# Muscle amino acids in mice lacking insulin receptor, IGF-1 receptor and FoxO1/3/4 in skeletal muscle

Quintuple-knockout mice lack the insulin receptor, the IGF-1 receptor and the transcription factors FoxO1, FoxO3 and FoxO4 specifically in skeletal muscle, and were compared with controls. FoxO factors drive the atrophy and autophagy programmes that follow loss of insulin/IGF-1 signalling, so deleting them tests whether those programmes underlie metabolic changes. Free amino acids in muscle were measured by targeted mass spectrometry.

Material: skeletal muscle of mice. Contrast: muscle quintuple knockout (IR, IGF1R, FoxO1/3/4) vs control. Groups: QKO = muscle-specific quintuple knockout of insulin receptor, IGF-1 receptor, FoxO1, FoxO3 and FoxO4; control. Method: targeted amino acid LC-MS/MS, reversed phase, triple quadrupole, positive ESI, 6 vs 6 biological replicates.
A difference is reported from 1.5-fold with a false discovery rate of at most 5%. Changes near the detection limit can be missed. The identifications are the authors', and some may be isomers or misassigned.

Of 33 compounds tested, 5 were higher and 1 lower in “QKO” than in “control”.

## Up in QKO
Compound	Fold	Consistent replicates	q
Glutamic acid	2.3×	6/6	0.001
Lysine	2.3×	6/6	0.006
2-Aminoadipic acid	2×	6/6	0.01
Arginine	1.7×	6/6	0.03
Glutamine	1.6×	6/6	0.006

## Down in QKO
Metabolite	Fold	Consistent replicates	q
Carnosine	2.5×	6/6	0.001

Lysine and its breakdown product 2-aminoadipic acid both rise, together with glutamic acid, arginine and glutamine, while carnosine falls. These mice appear outwardly normal, so the shifts occur without the overt muscle loss seen when only the two receptors are deleted.